== Rmet_0920 – ABC-type transporter, periplasmic component: HAAT family, Cupriavidus metallidurans ==

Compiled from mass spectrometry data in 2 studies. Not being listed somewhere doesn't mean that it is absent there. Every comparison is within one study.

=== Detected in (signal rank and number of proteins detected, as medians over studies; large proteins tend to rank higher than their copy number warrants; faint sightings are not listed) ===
- cultured cells	no. 600 of 1900 (2 studies, 310 to 890)

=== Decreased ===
- Cupriavidus metallidurans CH34 cells in mineral water; copper ions (3 days) vs untreated: 2.4× (n=3)
- Cupriavidus metallidurans CH34 cells in mineral water; copper ions (4 days) vs untreated: 2.3× (n=3)